# Caenorhabditis elegans lin-53 – Probable histone-binding protein lin-53

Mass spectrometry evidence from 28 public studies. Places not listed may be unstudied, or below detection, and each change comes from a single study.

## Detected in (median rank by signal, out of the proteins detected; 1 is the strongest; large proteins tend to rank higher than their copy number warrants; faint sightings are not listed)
embryo — no. 230 of 1900 (1 study)
whole organism — no. 650 of 4100 (6 studies, 420 to 1100)
L4 larva — no. 1100 of 6000 (1 study)
whole body — no. 1100 of 5100 (8 studies, middle half 750 to 1400)
whole animal — no. 1000 of 4700 (4 studies, 570 to 1800)
gonad — no. 850 of 2500 (1 study)
whole worm — no. 670 of 1400 (1 study)
young adult — no. 1500 of 5200 (2 studies, 1100 to 1900)
gravid adult — no. 1300 of 3400 (1 study)
dauer larva — no. 1200 of 3100 (1 study)
larva — no. 1500 of 3300 (1 study)
intestine — no. 1300 of 2100 (1 study)
adult worm — no. 1300 of 2100 (1 study)

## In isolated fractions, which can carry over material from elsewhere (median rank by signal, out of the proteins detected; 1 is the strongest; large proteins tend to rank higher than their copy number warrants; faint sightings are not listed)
whole-animal lysate, soluble fraction — no. 590 of 4000 (1 study)
whole animal, insoluble fraction — no. 600 of 3900 (1 study)
whole animal, polysomes — no. 760 of 2900 (1 study)
whole-animal lysate, insoluble fraction — no. 760 of 2700 (1 study)
L4 larva, mitochondria — no. 1300 of 5900 (1 study)

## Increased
day 6 vs day 0, wild type, in insoluble protein aggregates from Caenorhabditis elegans: 1.8× (n=3)
added Sip1 vs no added chaperone, in insoluble fraction of lysate from non-synchronized hsp-17 deletion Caenorhabditis elegans heated at 37 °C: 3.5× (n=4)
200 µg/mL silica nanoparticles vs water mock control, in whole 4-day-old adult Caenorhabditis elegans EG1285 unc-47p::GFP GABAergic reporter worms: 1.7× (n=6)

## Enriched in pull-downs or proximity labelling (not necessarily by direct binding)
anti-Lys48-linked polyubiquitin IP vs anti-FLAG control IP, in immunoprecipitates from wild-type Caenorhabditis elegans at day 5 of adulthood: 4.8× (n=3)
GCN-1 pull-down vs N2 control, in GFP-Trap pull-downs from Caenorhabditis elegans: 2.6× (n=3)

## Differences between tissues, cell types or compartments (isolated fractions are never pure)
gonad vs intestine, single-worm tissue, in Caenorhabditis elegans: 2.8× higher (n=6)
gonad vs intestine, tissue pooled from five worms, in Caenorhabditis elegans: 2.5× higher (n=4)
gonad vs intestine, in Caenorhabditis elegans: 3.8× higher (n=3)